Title: TG 14:0_34:3

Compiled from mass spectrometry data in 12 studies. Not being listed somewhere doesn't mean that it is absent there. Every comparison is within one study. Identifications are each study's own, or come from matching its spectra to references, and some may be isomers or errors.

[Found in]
* blood plasma (Homo sapiens)	4 studies
* blood serum (Homo sapiens)	1 study
* adipose stem cells (Homo sapiens)	1 study
* umbilical cord blood plasma (Homo sapiens)	1 study
* MCF-7 cells (Homo sapiens)	1 study
* T-47D cells (Homo sapiens)	1 study
* A549 cells (Homo sapiens)	1 study
* liver (Mus musculus)	1 study
* white adipose tissue (Myotis lucifugus)	1 study

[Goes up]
* TLR2 ligand (48 h) vs no ligand, both preloaded with acetylated LDL [bone marrow-derived macrophages from male C57BL/6J mice]: 2.4x (n=4)
* TLR3 ligand (48 h) vs no ligand, both preloaded with acetylated LDL [bone marrow-derived macrophages from male C57BL/6J mice]: 7.8x (n=4)
* TLR4 ligand (48 h) vs no ligand, both preloaded with acetylated LDL [bone marrow-derived macrophages from male C57BL/6J mice]: 27x (n=4)
* TLR7 ligand (48 h) vs no ligand, both preloaded with acetylated LDL [bone marrow-derived macrophages from male C57BL/6J mice]: 19x (n=4)
* TLR9 ligand (48 h) vs no ligand, both preloaded with acetylated LDL [bone marrow-derived macrophages from male C57BL/6J mice]: 4.3x (n=4)
* giredestrant (1 nM, 7 days) vs DMSO [human MCF-7 breast cancer cells]: 1.7x (n=4)
* giredestrant plus palbociclib (7 days) vs DMSO [human MCF-7 breast cancer cells]: 3x (n=4)